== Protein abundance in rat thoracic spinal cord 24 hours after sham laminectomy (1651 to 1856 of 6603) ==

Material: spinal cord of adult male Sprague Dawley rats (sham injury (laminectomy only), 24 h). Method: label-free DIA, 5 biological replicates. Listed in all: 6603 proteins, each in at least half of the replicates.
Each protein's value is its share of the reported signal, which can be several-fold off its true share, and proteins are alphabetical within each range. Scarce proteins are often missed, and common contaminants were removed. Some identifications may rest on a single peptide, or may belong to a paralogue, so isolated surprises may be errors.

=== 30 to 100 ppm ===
{"gene_name": "Aak1", "name": "AP2-associated protein kinase 1"}
{"gene_name": "Abhd14b", "name": "Putative protein-lysine deacylase ABHD14B"}
{"gene_name": "Abhd5", "name": "1-acylglycerol-3-phosphate O-acyltransferase ABHD5"}
{"gene_name": "Acaca", "name": "Acetyl-CoA carboxylase 1"}
{"gene_name": "Adap1", "name": "ArfGAP with dual PH domains 1"}
{"gene_name": "Adk", "name": "Adenosine kinase"}
{"gene_name": "Aip", "name": "AH receptor-interacting protein"}
{"gene_name": "Akr1b10", "name": "aldose reductase"}
{"gene_name": "Aldh4a1", "name": "Delta-1-pyrroline-5-carboxylate dehydrogenase, mitochondrial"}
{"gene_name": "Ank1", "name": "Ankyrin-1"}
{"gene_name": "Ankfy1", "name": "Rabankyrin-5"}
{"gene_name": "Aox1", "name": "Aldehyde oxidase 1"}
{"gene_name": "Aprt", "name": "Adenine phosphoribosyltransferase"}
{"gene_name": "Arhgap5", "name": "Rho GTPase-activating protein 5"}
{"gene_name": "Arl6", "name": "ADP-ribosylation factor-like protein 6"}
{"gene_name": "Arpin", "name": "Arpin"}
{"gene_name": "Asah1", "name": "Acid ceramidase"}
{"gene_name": "Ass1", "name": "Argininosuccinate synthase"}
{"gene_name": "Atg16l1", "name": "Autophagy-related protein 16-1"}
{"gene_name": "Atxn2l", "name": "Ataxin 2-like"}
{"gene_name": "Bbs2", "name": "BBSome complex member BBS2"}
{"gene_name": "Bcr", "name": "Breakpoint cluster region protein"}
{"gene_name": "Bola2l2", "name": "BolA-like protein 2"}
{"gene_name": "Cacna1e", "name": "Voltage-dependent R-type calcium channel subunit alpha-1E"}
{"gene_name": "Cacna2d2", "name": "Voltage-dependent calcium channel subunit alpha-2/delta-2"}
{"gene_name": "Cad", "name": "Multifunctional protein CAD"}
{"gene_name": "Cadm2", "name": "Cell adhesion molecule 2"}
{"gene_name": "Carmil1", "name": "Capping protein regulator and myosin 1 linker 1"}
{"gene_name": "Cavin1", "name": "Caveolae-associated protein 1"}
{"gene_name": "Cbs", "name": "Cystathionine beta-synthase"}
{"gene_name": "Ccdc141", "name": "Coiled-coil domain-containing protein 141"}
{"gene_name": "Cdc42ep1", "name": "Cdc42 effector protein 1"}
{"gene_name": "Cdh13", "name": "Cadherin-13"}
{"gene_name": "Cdk5", "name": "Cyclin-dependent kinase 5"}
{"gene_name": "Cep170", "name": "Centrosomal protein of 170 kDa"}
{"gene_name": "Clpb", "name": "Mitochondrial disaggregase"}
{"gene_name": "Clptm1", "name": "CLPTM1 regulator of GABA type A receptor forward trafficking"}
{"gene_name": "Cmas", "name": "N-acylneuraminate cytidylyltransferase"}
{"gene_name": "Cmbl", "name": "Carboxymethylenebutenolidase homolog"}
{"gene_name": "Cnrip1", "name": "CB1 cannabinoid receptor-interacting protein 1"}
{"gene_name": "Copa", "name": "Coatomer subunit alpha"}
{"gene_name": "Copb2", "name": "Coatomer subunit beta'"}
{"gene_name": "Coro2b", "name": "Coronin"}
{"gene_name": "Crk", "name": "Adapter molecule crk"}
{"gene_name": "Cse1l", "name": "Exportin-2"}
{"gene_name": "Csnk2b", "name": "Casein kinase II subunit beta"}
{"gene_name": "Ctbp1", "name": "C-terminal-binding protein 1"}
{"gene_name": "Cul4a", "name": "Cullin-4A"}
{"gene_name": "Cuta", "name": "Protein CutA"}
{"gene_name": "Cyp51a1", "name": "Lanosterol 14-alpha demethylase"}
{"gene_name": "Dbnl", "name": "Drebrin-like protein"}
{"gene_name": "Dcx", "name": "Neuronal migration protein doublecortin"}
{"gene_name": "Dhcr24", "name": "Delta(24)-sterol reductase"}
{"gene_name": "Dhrsx", "name": "Polyprenol dehydrogenase"}
{"gene_name": "Diras2", "name": "DIRAS family GTPase 2"}
{"gene_name": "Dlg2", "name": "Disks large homolog 2"}
{"gene_name": "Dnaja4", "name": "DnaJ (Hsp40) homolog, subfamily A, member 4"}
{"gene_name": "Dnm2", "name": "Dynamin-2"}
{"gene_name": "Drg2", "name": "Developmentally regulated GTP binding protein 2"}
{"gene_name": "Dusp15", "name": "Dual specificity protein phosphatase 15"}
{"gene_name": "Eif5", "name": "Eukaryotic translation initiation factor 5"}
{"gene_name": "Elmo1", "name": "Engulfment and cell motility 1"}
{"gene_name": "Elp1", "name": "Elongator complex protein 1"}
{"gene_name": "Emb", "name": "Embigin"}
{"gene_name": "Ensa", "name": "Alpha-endosulfine"}
{"gene_name": "ENSRNOG00000063289", "name": "ADP/ATP translocase"}
{"gene_name": "ENSRNOG00000068856", "name": "glyceraldehyde-3-phosphate dehydrogenase (phosphorylating)"}
{"gene_name": "Epb41l5", "name": "Band 4.1-like protein 5"}
{"gene_name": "Erc2", "name": "ERC protein 2"}
{"gene_name": "Erlin2", "name": "Erlin-2"}
{"gene_name": "Etfdh", "name": "Electron transfer flavoprotein-ubiquinone oxidoreductase, mitochondrial"}
{"gene_name": "Evi5l", "name": "Ecotropic viral integration site 5-like"}
{"gene_name": "Fbn1", "name": "Fibrillin-1"}
{"gene_name": "Fdft1", "name": "Squalene synthase"}
{"gene_name": "Fkbp3", "name": "peptidylprolyl isomerase"}
{"gene_name": "Fus", "name": "RNA-binding protein FUS"}
{"gene_name": "Fxr1", "name": "RNA-binding protein FXR1"}
{"gene_name": "Gfm1", "name": "Elongation factor G, mitochondrial"}
{"gene_name": "Gfm2", "name": "Ribosome-releasing factor 2, mitochondrial"}
{"gene_name": "Gnaz", "name": "Guanine nucleotide-binding protein G(z) subunit alpha"}
{"gene_name": "Gnl1", "name": "Guanine nucleotide-binding protein-like 1"}
{"gene_name": "Gnpat", "name": "Dihydroxyacetone phosphate acyltransferase"}
{"gene_name": "Grb2", "name": "Growth factor receptor-bound protein 2"}
{"gene_name": "Gsk3b", "name": "Glycogen synthase kinase-3 beta"}
{"gene_name": "Gstt2", "name": "Glutathione S-transferase theta-2"}
{"gene_name": "Gstz1", "name": "Maleylacetoacetate isomerase"}
{"gene_name": "Hapln4", "name": "Hyaluronan and proteoglycan link protein 4"}
{"gene_name": "Hnrnpab", "name": "Heterogeneous nuclear ribonucleoprotein A/B"}
{"gene_name": "Itga6", "name": "Integrin alpha-6"}
{"gene_name": "Itpa", "name": "Inosine triphosphate pyrophosphatase"}
{"gene_name": "Itpr2", "name": "Inositol 1,4,5-trisphosphate-gated calcium channel ITPR2"}
{"gene_name": "Ivns1abp", "name": "Influenza virus NS1A binding protein"}
{"gene_name": "Kctd12", "name": "Potassium channel tetramerization domain containing 12"}
{"gene_name": "Lamp5", "name": "Lysosome-associated membrane glycoprotein 5"}
{"gene_name": "Lasp1", "name": "LIM and SH3 domain protein 1"}
{"gene_name": "Lin7a", "name": "Protein lin-7 homolog A"}
{"gene_name": "Lmnb1", "name": "Lamin-B1"}
{"gene_name": "Lpcat2", "name": "Lysophosphatidylcholine acyltransferase 2"}
{"gene_name": "Lpgat1", "name": "Lysophosphatidylglycerol acyltransferase 1"}
{"gene_name": "Lrp1", "name": "Prolow-density lipoprotein receptor-related protein 1"}
{"gene_name": "Lrpprc", "name": "Leucine-rich PPR motif-containing protein, mitochondrial"}
{"gene_name": "Lrrc47", "name": "Leucine-rich repeat-containing protein 47"}
{"gene_name": "Macroh2a1", "name": "Core histone macro-H2A.1"}
{"gene_name": "Mtch1", "name": "Mitochondrial carrier homolog 1"}
{"gene_name": "Myo1e", "name": "Unconventional myosin-Ie"}
{"gene_name": "Myof", "name": "Myoferlin"}
{"gene_name": "Naa15", "name": "N(alpha)-acetyltransferase 15, NatA auxiliary subunit"}
{"gene_name": "Nampt", "name": "Nicotinamide phosphoribosyltransferase"}
{"gene_name": "Niban1", "name": "Protein Niban 1"}
{"gene_name": "Nt5dc3", "name": "5'-nucleotidase domain containing 3"}
{"gene_name": "Ntrk2", "name": "BDNF/NT-3 growth factors receptor"}
{"gene_name": "Numa1", "name": "Nuclear mitotic apparatus protein 1"}
{"gene_name": "Oat", "name": "Ornithine aminotransferase, mitochondrial"}
{"gene_name": "Ogt", "name": "UDP-N-acetylglucosamine--peptide N-acetylglucosaminyltransferase 110 kDa subunit"}
{"gene_name": "Pacs1", "name": "Phosphofurin acidic cluster sorting protein 1"}
{"gene_name": "Pacsin2", "name": "Protein kinase C and casein kinase substrate in neurons 2 protein"}
{"gene_name": "Paip1", "name": "Polyadenylate-binding protein-interacting protein 1"}
{"gene_name": "Pak1", "name": "Serine/threonine-protein kinase PAK 1"}
{"gene_name": "Pars2", "name": "Probable proline--tRNA ligase, mitochondrial"}
{"gene_name": "Pclo", "name": "Protein piccolo"}
{"gene_name": "Pcsk1n", "name": "ProSAAS"}
{"gene_name": "Pcyt2", "name": "Ethanolamine-phosphate cytidylyltransferase"}
{"gene_name": "Pde1c", "name": "Dual specificity calcium/calmodulin-dependent 3',5'-cyclic nucleotide phosphodiesterase 1C"}
{"gene_name": "Pde5a", "name": "cGMP-specific 3',5'-cyclic phosphodiesterase"}
{"gene_name": "Pfdn6", "name": "Prefoldin subunit 6"}
{"gene_name": "Pgs1", "name": "CDP-diacylglycerol--glycerol-3-phosphate 3-phosphatidyltransferase"}
{"gene_name": "Phyhip", "name": "Phytanoyl-CoA hydroxylase-interacting protein"}
{"gene_name": "Pithd1", "name": "PITH domain-containing protein 1"}
{"gene_name": "Plcd1", "name": "1-phosphatidylinositol 4,5-bisphosphate phosphodiesterase delta-1"}
{"gene_name": "Ppme1", "name": "Protein phosphatase methylesterase 1"}
{"gene_name": "Ppp1cc", "name": "Serine/threonine-protein phosphatase PP1-gamma catalytic subunit"}
{"gene_name": "Ppp2r5d", "name": "Serine/threonine-protein phosphatase 2A 56 kDa regulatory subunit"}
{"gene_name": "Prex1", "name": "Phosphatidylinositol 3,4,5-trisphosphate-dependent Rac exchanger 1 protein"}
{"gene_name": "Prkacb", "name": "cAMP-dependent protein kinase catalytic subunit beta"}
{"gene_name": "Prkar2b", "name": "cAMP-dependent protein kinase type II-beta regulatory subunit"}
{"gene_name": "Prnp", "name": "Major prion protein"}
{"gene_name": "Prpsap2", "name": "Phosphoribosyl pyrophosphate synthase-associated protein 2"}
{"gene_name": "Psmc1", "name": "26S proteasome regulatory subunit 4"}
{"gene_name": "Psmc4", "name": "26S proteasome regulatory subunit 6B"}
{"gene_name": "Psmd6", "name": "26S proteasome non-ATPase regulatory subunit 6"}
{"gene_name": "Psmd9", "name": "26S proteasome non-ATPase regulatory subunit 9"}
{"gene_name": "Psme1", "name": "Proteasome activator complex subunit 1"}
{"gene_name": "Ptcd3", "name": "Small ribosomal subunit protein mS39"}
{"gene_name": "Pten", "name": "Phosphatidylinositol 3,4,5-trisphosphate 3-phosphatase and dual-specificity protein phosphatase PTEN"}
{"gene_name": "Rabgap1", "name": "Rab GTPase-activating protein 1"}
{"gene_name": "Rabggta", "name": "Geranylgeranyl transferase type-2 subunit alpha"}
{"gene_name": "Rasa3", "name": "Ras GTPase-activating protein 3"}
{"gene_name": "Rhot1", "name": "Mitochondrial Rho GTPase"}
{"gene_name": "Rlbp1", "name": "Retinaldehyde-binding protein 1"}
{"gene_name": "Rogdi", "name": "Protein rogdi homolog"}
{"gene_name": "Rpl19", "name": "Large ribosomal subunit protein eL19"}
{"gene_name": "Rpl27a", "name": "Large ribosomal subunit protein uL15"}
{"gene_name": "Rpl34", "name": "Large ribosomal subunit protein eL34"}
{"gene_name": "Rps15a-ps3", "name": "Small ribosomal subunit protein uS8"}
{"gene_name": "Rps26", "name": "Small ribosomal subunit protein eS26"}
{"gene_name": "Rps29", "name": "Small ribosomal subunit protein uS14"}
{"gene_name": "Rps6ka2", "name": "Ribosomal protein S6 kinase"}
{"gene_name": "Scamp1", "name": "Secretory carrier-associated membrane protein 1"}
{"gene_name": "Scfd1", "name": "Sec1 family domain-containing protein 1"}
{"gene_name": "Scn4b", "name": "Sodium channel regulatory subunit beta-4"}
{"gene_name": "Septin3", "name": "Neuronal-specific septin-3"}
{"gene_name": "Sestd1", "name": "SEC14 domain and spectrin repeat-containing protein 1"}
{"gene_name": "Setd7", "name": "Histone-lysine N-methyltransferase SETD7"}
{"gene_name": "Sf1", "name": "Splicing factor 1"}
{"gene_name": "Sh3glb1", "name": "Endophilin-B1"}
{"gene_name": "Shmt2", "name": "Serine hydroxymethyltransferase"}
{"gene_name": "Sil1", "name": "Nucleotide exchange factor SIL1"}
{"gene_name": "Slc25a46", "name": "Mitochondrial outer membrane protein SLC25A46"}
{"gene_name": "Smg1", "name": "Serine/threonine-protein kinase SMG1"}
{"gene_name": "Snap29", "name": "Synaptosomal-associated protein 29"}
{"gene_name": "Snrpd2", "name": "Small nuclear ribonucleoprotein Sm D2"}
{"gene_name": "Snrpd3", "name": "Small nuclear ribonucleoprotein Sm D3"}
{"gene_name": "Snta1", "name": "Alpha-1-syntrophin"}
{"gene_name": "Snu13", "name": "NHP2-like protein 1"}
{"gene_name": "Snx27", "name": "Sorting nexin-27"}
{"gene_name": "Snx5", "name": "Sorting nexin-5"}
{"gene_name": "Spcs2", "name": "Signal peptidase complex subunit 2"}
{"gene_name": "Srsf7", "name": "Serine/arginine-rich splicing factor 7"}
{"gene_name": "Ssr4", "name": "Translocon-associated protein subunit delta"}
{"gene_name": "Stam", "name": "Signal transducing adaptor molecule"}
{"gene_name": "Stk24", "name": "Serine/threonine-protein kinase 24"}
{"gene_name": "Stub1", "name": "E3 ubiquitin-protein ligase CHIP"}
{"gene_name": "Stx5", "name": "Syntaxin-5"}
{"gene_name": "Stx6", "name": "Syntaxin-6"}
{"gene_name": "Stxbp3", "name": "Syntaxin binding protein 3"}
{"gene_name": "Suclg2", "name": "Succinate--CoA ligase"}
{"gene_name": "Syncrip", "name": "Heterogeneous nuclear ribonucleoprotein Q"}
{"gene_name": "Syngr3", "name": "Synaptogyrin 3"}
{"gene_name": "Tamm41", "name": "Phosphatidate cytidylyltransferase, mitochondrial"}
{"gene_name": "Tardbp", "name": "TAR DNA-binding protein 43"}
{"gene_name": "Timm9", "name": "Mitochondrial import inner membrane translocase subunit Tim9"}
{"gene_name": "Tpd52l2", "name": "Tumor protein D54"}
{"gene_name": "Tprg1l", "name": "Tumor protein p63-regulated gene 1-like protein"}
{"gene_name": "Trappc2", "name": "Trafficking protein particle complex 2"}
{"gene_name": "Tsc2", "name": "Tuberin"}
{"gene_name": "Ttc9c", "name": "Tetratricopeptide repeat protein 9C"}
{"gene_name": "Uba6", "name": "Ubiquitin-like modifier-activating enzyme 6"}
{"gene_name": "Ube2k", "name": "Ubiquitin-conjugating enzyme E2 K"}
{"gene_name": "Uchl3", "name": "Ubiquitin carboxyl-terminal hydrolase isozyme L3"}
{"gene_name": "Ufm1", "name": "Ubiquitin-fold modifier 1"}
{"gene_name": "Usp9x", "name": "ubiquitinyl hydrolase 1"}
{"gene_name": "Vcpip1", "name": "Deubiquitinating protein VCPIP1"}
{"gene_name": "Vps13c", "name": "Vacuolar protein sorting 13 homolog C"}
{"gene_name": "Vps26b", "name": "VPS26 retromer complex component B"}
{"gene_name": "Vwa8", "name": "von Willebrand factor A domain-containing protein 8"}
{"gene_name": "Ykt6", "name": "Synaptobrevin homolog YKT6"}